# PTGR3, Prostaglandin reductase 3 in Homo sapiens [Q8N4Q0] (entries 1 to 224 of 449)

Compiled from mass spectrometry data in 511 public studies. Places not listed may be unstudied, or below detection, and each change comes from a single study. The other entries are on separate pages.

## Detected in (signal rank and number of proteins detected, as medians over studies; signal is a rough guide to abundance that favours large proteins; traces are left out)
  cardiac microtissues [rank 490 of 2800 (1 study)]
  left ventricle myocardium [rank 800 of 2700 (2 studies, 450 to 1200)]
  choroid plexus organoids [rank 1200 of 6300 (1 study)]
  jejunal enterocytes [rank 1200 of 6200 (1 study)]
  left ventricle [rank 1100 of 5000 (5 studies, 900 to 1500)]
  GSC456 glioblastoma stem cells [rank 1400 of 7000 (1 study)]
  pancreatic islets [rank 1400 of 6900 (1 study)]
  heart left ventricle [rank 1100 of 4300 (4 studies, 860 to 1400)]
  bone marrow plasma cells [rank 1200 of 4900 (2 studies, 110 to 2300)]
  medulloblastoma tumor [rank 1600 of 8300 (1 study)]
  mesangial cells [rank 1600 of 6800 (1 study)]
  pancreas [rank 1500 of 6200 (3 studies, 1200 to 2900)]
  white matter [rank 1600 of 6900 (1 study)]
  heart [rank 1300 of 4300 (2 studies, 1000 to 1600)]
  iPSC-derived macrophages [rank 1500 of 5300 (3 studies, 1200 to 2900)]
  left atrium [rank 1500 of 5300 (1 study)]
  primary hepatocytes [rank 1600 of 5400 (2 studies, 1500 to 1700)]
  LP-1 cells [rank 2000 of 8100 (1 study)]
  right atrium [rank 1600 of 5200 (2 studies, 1600 to 1700)]
  prostate cancer organoids [rank 1900 of 7100 (1 study)]
  MEG-01 cells [rank 2000 of 7300 (2 studies, 1600 to 2300)]
  myocardium [rank 1200 of 2800 (1 study)]
  skin tumor [rank 1900 of 6500 (1 study)]
  colon goblet cells [rank 2000 of 6800 (1 study)]
  medulloblastoma [rank 2100 of 7700 (2 studies, 1600 to 2700)]
  exocrine pancreas [rank 1900 of 5800 (2 studies, 1200 to 2500)]
  soleus muscle [rank 1500 of 3600 (1 study)]
  occipital cortex [rank 1600 of 3800 (1 study)]
  myotubes [rank 1800 of 4800 (1 study)]
  parietal cortex [rank 1600 of 3700 (1 study)]
  NCI-H660 cells [rank 2500 of 9500 (1 study)]
  leukemic stem/progenitor cells [rank 2300 of 7800 (1 study)]
  differentiated neural progenitor cells [rank 2000 of 5900 (1 study)]
  prefrontal cortex [rank 2400 of 8500 (1 study)]
  occipital artery [rank 1700 of 4200 (1 study)]
  OPM-2 cells [rank 2400 of 8100 (1 study)]
  H441 cells [rank 2400 of 7600 (3 studies, 1800 to 3000)]
  interventricular septum [rank 2000 of 5400 (1 study)]
  brain [rank 1900 of 4900 (4 studies, 1700 to 3500)]
  jejunal enteroids [rank 2300 of 6700 (1 study)]
  lymphoma cell lines [rank 2600 of 9100 (1 study)]
  cerebellum [rank 1700 of 3800 (2 studies, 1700 to 1800)]
  hepatocytes [rank 1700 of 3500 (7 studies, 1300 to 2000)]
  kidney tubulointerstitium [rank 2300 of 6800 (1 study)]
  right atrial appendage [rank 1800 of 3900 (1 study)]
  AML blasts [rank 2100 of 5800 (2 studies, 1000 to 3200)]
  jejunal mucosa [rank 2300 of 6400 (1 study)]
  right ventricle myocardium [rank 1500 of 2600 (1 study)]
  skeletal muscle [rank 1900 of 4400 (4 studies, 1600 to 3200)]
  temporal cortex [rank 2000 of 4800 (2 studies, 1900 to 2100)]
  hepatocyte spheroids [rank 1600 of 3200 (3 studies, 1300 to 2000)]
  cerebral cortex [rank 2200 of 5600 (3 studies, 1100 to 2200)]
  intestine [rank 1500 of 2600 (1 study)]
  motor cortex [rank 1600 of 3000 (1 study)]
  thyroid [rank 1400 of 2200 (1 study)]
  diffuse intrinsic pontine glioma cells [rank 1900 of 4100 (1 study)]
  HL-60 cells [rank 2200 of 5500 (4 studies, 2100 to 3600)]
  N/TERT-1 keratinocytes [rank 2500 of 6900 (1 study)]
  frontal cortex [rank 2000 of 4100 (3 studies, 1800 to 2600)]
  entorhinal cortex [rank 2100 of 4800 (1 study)]
  substantia nigra [rank 2200 of 5000 (2 studies, 1900 to 2500)]
  cardiac organoids [rank 2300 of 5200 (2 studies, 1600 to 2900)]
  liver [rank 2200 of 4900 (15 studies, middle half 2000 to 2400)]
  HT-1080 cells [rank 2900 of 8200 (3 studies, 2700 to 3400)]
  Merkel cell carcinoma xenograft tumor (Homo sapiens with Mus musculus) [rank 3300 of 11000 (1 study)]
  mobilized peripheral blood CD34+ cells [rank 2900 of 8300 (1 study)]
  LNCaP cells [rank 2500 of 6300 (5 studies, 1700 to 3600)]
  kidney cortex [rank 2200 of 4600 (2 studies, 2000 to 2400)]
  kidney organoids [rank 2100 of 4200 (1 study)]
  adipocytes [rank 1800 of 3000 (1 study)]
  Mast97 cells [rank 3000 of 8700 (1 study)]
  HMy2.C1R cells [rank 2800 of 7700 (1 study)]
  UPMM2 cells [rank 1800 of 3000 (1 study)]
  adrenal gland [rank 2600 of 6300 (3 studies, 2400 to 2600)]
  SK-MEL-2 cells [rank 2600 of 6600 (1 study)]
  kidney [rank 2100 of 3900 (3 studies, 1900 to 2700)]
  liver metastasis [rank 2800 of 7000 (1 study)]
  skeletal muscle fibers [rank 1600 of 2300 (2 studies, 1500 to 1700)]
  LS174T cells [rank 2600 of 6000 (1 study)]
  sensorimotor cortex [rank 1900 of 3200 (1 study)]
  LGG275 astrocytoma cells [rank 2400 of 5300 (1 study)]
  cerebral organoids [rank 2700 of 6800 (3 studies, 1600 to 3900)]
  SK-MEL-28 cells [rank 2800 of 7000 (2 studies, 1800 to 3800)]
  PEO1 cells [rank 2600 of 6300 (1 study)]
  BT-474 cells [rank 2600 of 6100 (3 studies, 1300 to 3200)]
  middle temporal gyrus [rank 1900 of 3200 (1 study)]
  temporal artery [rank 2200 of 4200 (1 study)]
  B cells [rank 2400 of 4900 (2 studies, 600 to 4200)]
  ME-1 cells [rank 2600 of 5800 (1 study)]
  KCNR cells [rank 3200 of 8700 (1 study)]
  proximal tubular epithelial cells [rank 2800 of 6400 (1 study)]
  AML cells [rank 2700 of 6000 (3 studies, 1400 to 4000)]
  lung adenocarcinoma cells [rank 3000 of 7100 (2 studies, 2700 to 3200)]
  EBC-1 cells [rank 2900 of 7100 (1 study)]
  peripheral blood leukemia cells [rank 2700 of 5800 (1 study)]
  prostate tumor orthograft (Homo sapiens with Mus musculus) [rank 1900 of 3000 (1 study)]
  dentate gyrus [rank 2500 of 4900 (1 study)]
  LS1034 cells [rank 3200 of 7900 (1 study)]
  liver spheroids [rank 2800 of 5900 (1 study)]
  granulosa cells [rank 2700 of 5700 (1 study)]
  acute myeloid leukemia cells [rank 2400 of 4300 (1 study)]
  MIA PaCa-2 cells [rank 3000 of 6800 (5 studies, 1900 to 3800)]
  patient-derived tumoroids [rank 3000 of 6600 (1 study)]
  craniopharyngioma [rank 2200 of 3600 (1 study)]
  LS180 cells [rank 3800 of 11000 (1 study)]
  cultured cancer cells [rank 3300 of 8300 (1 study)]
  TT cells [rank 3300 of 8100 (1 study)]
  breast tumor [rank 2500 of 4600 (3 studies, 1600 to 4400)]
  hippocampus [rank 2500 of 4700 (2 studies, 2500 to 2600)]
  HaCaT cells [rank 3200 of 7100 (4 studies, 1300 to 5300)]
  HaCaT cells (Homo sapiens with Human alphaherpesvirus 1) [rank 2800 of 5800 (1 study)]
  UPMM3 cells [rank 2100 of 3200 (1 study)]
  U937 cells [rank 3000 of 6400 (3 studies, 2800 to 3300)]
  iPSC-derived endothelial cells [rank 3100 of 6700 (1 study)]
  colorectal tumor [rank 3800 of 10000 (1 study)]
  NCI-H292 cells [rank 2900 of 6000 (1 study)]
  platelets [rank 2300 of 3500 (3 studies, 2200 to 2600)]
  VL-17A cells [rank 3000 of 6100 (1 study)]
  U2OS cells [rank 3400 of 8000 (5 studies, 2300 to 4400)]
  WM239A cells [rank 3200 of 7200 (1 study)]
  PLB-985 cells [rank 3000 of 5900 (1 study)]
  colon [rank 2900 of 5600 (2 studies, 2600 to 3100)]
  iPSC-derived cardiomyocytes [rank 3100 of 6500 (3 studies, 2400 to 3800)]
  iPSC-derived cardioids [rank 2600 of 4600 (1 study)]
  MRC-5 cells (Homo sapiens with Simian adenovirus Y25 with Severe acute respiratory syndrome coronavirus 2) [rank 3000 of 5900 (1 study)]
  T-REx-293 cells [rank 3700 of 8900 (1 study)]
  pericytes [rank 3100 of 6500 (1 study)]
  iPSC-derived astrocytes [rank 3200 of 6900 (2 studies, 2100 to 4400)]
  brainstem [rank 2500 of 4000 (1 study)]
  fibroblasts (Homo sapiens with Human betaherpesvirus 5) [rank 3200 of 6900 (1 study)]
  LNCaP AI cells [rank 3200 of 6700 (1 study)]
  endothelial colony forming cells [rank 3600 of 8300 (1 study)]
  skin fibroblasts [rank 2600 of 4400 (3 studies, 2400 to 2800)]
  U1 cells (Homo sapiens with Human immunodeficiency virus 1) [rank 3200 of 6400 (1 study)]
  HEL92.1.7 cells [rank 3000 of 5800 (1 study)]
  MCF10A cells [rank 3400 of 7200 (5 studies, 1800 to 4200)]
  HFF-1 cells [rank 3400 of 7200 (2 studies, 3100 to 3600)]
  colon mucosa [rank 2700 of 4600 (2 studies, 2600 to 2800)]
  QH cells [rank 2400 of 3500 (1 study)]
  transplanted colon organoids [rank 2700 of 4700 (1 study)]
  temporal lobe [rank 2400 of 3800 (1 study)]
  MRC-5 cells [rank 3100 of 5900 (1 study)]
  RD cells [rank 3500 of 7700 (2 studies, 2800 to 4200)]
  skin [rank 2800 of 5000 (2 studies, 2500 to 3100)]
  PC-3 cells [rank 3500 of 7600 (3 studies, 2900 to 4300)]
  pericytes (Homo sapiens with Severe acute respiratory syndrome coronavirus 2) [rank 3200 of 6500 (1 study)]
  D283 Med cells [rank 3900 of 9600 (1 study)]
  CD34+ hematopoietic stem/progenitor cells [rank 3300 of 7000 (1 study)]
  colon organoids [rank 3500 of 7500 (1 study)]
  MUTZ-3 cells [rank 2600 of 4200 (1 study)]
  synovial membrane [rank 3400 of 7000 (1 study)]
  Purkinje cells [rank 2300 of 3400 (1 study)]
  TEX cells [rank 3300 of 6800 (1 study)]
  Panc-1 cells [rank 3400 of 7200 (4 studies, 2800 to 3900)]
  lentoid bodies [rank 3800 of 8700 (1 study)]
  pericytes (Homo sapiens with Human immunodeficiency virus 1 with Severe acute respiratory syndrome coronavirus 2) [rank 3300 of 6500 (1 study)]
  MCF-7 cells [rank 3500 of 7400 (11 studies, middle half 3000 to 4600)]
  colorectal adenoma [rank 3000 of 5200 (2 studies, 2500 to 3400)]
  BLM cells [rank 3600 of 7700 (1 study)]
  chronic lymphocytic leukemia cells [rank 2600 of 4000 (2 studies)]
  THP-1 macrophages (Homo sapiens with Vaccinia virus) [rank 3500 of 7200 (1 study)]
  SEM cells [rank 3800 of 8100 (1 study)]
  tumor [rank 3300 of 6200 (1 study)]
  22Rv1 cells [rank 3300 of 6000 (5 studies, 1700 to 4900)]
  kidney tubules [rank 3000 of 5000 (1 study)]
  SKM-1 cells [rank 3300 of 6000 (1 study)]
  Calu-3 cells [rank 3700 of 7400 (2 studies, 3600 to 3700)]
  KGN cells [rank 2700 of 4100 (1 study)]
  SH-SY5Y cells [rank 3900 of 8400 (9 studies, middle half 3500 to 4900)]
  HEK293T cells [rank 3600 of 7200 (19 studies, middle half 3100 to 4200)]
  MM.1S cells [rank 3600 of 6800 (5 studies, 1500 to 4500)]
  intestinal organoid monolayers (Homo sapiens with microbial community) [rank 3400 of 6300 (1 study)]
  HepG2 cells [rank 3800 of 7700 (13 studies, middle half 2900 to 4300)]
  microglia [rank 3700 of 7200 (1 study)]
  iPSC-derived retinal pigment epithelium [rank 3800 of 7600 (1 study)]
  memory T cells [rank 3200 of 5500 (1 study)]
  KM12SM cells [rank 3600 of 6700 (1 study)]
  A549 cells (Homo sapiens with Influenza A virus) [rank 4100 of 8800 (2 studies, 3300 to 4800)]
  melanoma [rank 3800 of 7400 (2 studies, 3300 to 4200)]
  iPSC-derived dopaminergic neurons [rank 4100 of 8800 (1 study)]
  SET-2 cells [rank 3400 of 5900 (1 study)]
  MDA-MB-468 cells [rank 4500 of 11000 (1 study)]
  HEK293 cells [rank 3700 of 7200 (22 studies, middle half 3100 to 4100)]
  osteosarcoma cells [rank 3700 of 7100 (1 study)]
  SW1463 cells [rank 4100 of 8600 (1 study)]
  OCI-AML5 cells [rank 3400 of 5900 (1 study)]
  K029A cells [rank 3600 of 6600 (1 study)]
  RKO cells [rank 3600 of 6500 (6 studies, 2000 to 4600)]
  A375 cells [rank 3500 of 6200 (9 studies, middle half 3200 to 4300)]
  MAST109 cells [rank 4200 of 8700 (1 study)]
  DLD-1 cells [rank 3600 of 6600 (3 studies, 3000 to 4500)]
  HEK293T cells (Homo sapiens with Severe acute respiratory syndrome coronavirus 2) [rank 3200 of 5200 (1 study)]
  K562 cells [rank 3800 of 7100 (10 studies, middle half 3000 to 4000)]
  peripheral blood mononuclear cells [rank 3400 of 5500 (2 studies, 2700 to 4000)]
  Kasumi-1 cells [rank 3300 of 5200 (2 studies, 2800 to 3700)]
  KM12L4a cells [rank 3400 of 5600 (1 study)]
  neural progenitor cells [rank 3700 of 6500 (2 studies, 3400 to 4000)]
  NCI-H1975 cells [rank 4100 of 7900 (1 study)]
  MV4-11 cells [rank 3900 of 7400 (3 studies, 2700 to 4600)]
  prostate cancer cells [rank 4200 of 8400 (2 studies, 3900 to 4500)]
  NCI-H929 cells [rank 4200 of 8500 (1 study)]
  colorectal cancer organoids [rank 3600 of 6300 (2 studies, 3100 to 4200)]
  Calu-3 cells (Homo sapiens with Severe acute respiratory syndrome coronavirus 2) [rank 4000 of 7400 (3 studies, 3800 to 4300)]
  JJN-3 cells [rank 4200 of 8400 (1 study)]
  SUM159PT cells [rank 3600 of 6000 (4 studies, 3400 to 4100)]
  glioma stem cells [rank 4300 of 8500 (2 studies, 3900 to 4600)]
  giant cell tumor of bone cells [rank 3900 of 7000 (1 study)]
  VCaP cells [rank 3900 of 7100 (1 study)]
  THP-1 macrophages [rank 3700 of 6300 (2 studies, 3600 to 3800)]
  PSN1 cells [rank 4400 of 8900 (1 study)]
  fibroblasts [rank 3900 of 7000 (4 studies, 2700 to 5000)]
  T cells [rank 3300 of 4900 (2 studies, 3100 to 3500)]
  A431 cells [rank 4200 of 8000 (2 studies, 3400 to 4900)]
  HT-29 cells [rank 4500 of 9100 (3 studies, 3900 to 5000)]
  1321N1 cells [rank 4900 of 11000 (1 study)]
  iPSC-derived neural cells [rank 4300 of 8300 (1 study)]
  enteroids [rank 3700 of 6300 (1 study)]
  SK-OV-3 cells [rank 3300 of 4900 (1 study)]
  OVCAR-3 cells [rank 4400 of 8700 (2 studies, 4100 to 4700)]
  HEK293 Flp-In cells [rank 4300 of 8400 (1 study)]
  induced neurons [rank 4000 of 7000 (4 studies, 1400 to 4300)]
  DKFZ-BT66 cells [rank 3600 of 5700 (1 study)]
  OV231 cells [rank 4000 of 7200 (1 study)]
  ML-2 cells [rank 3600 of 5800 (1 study)]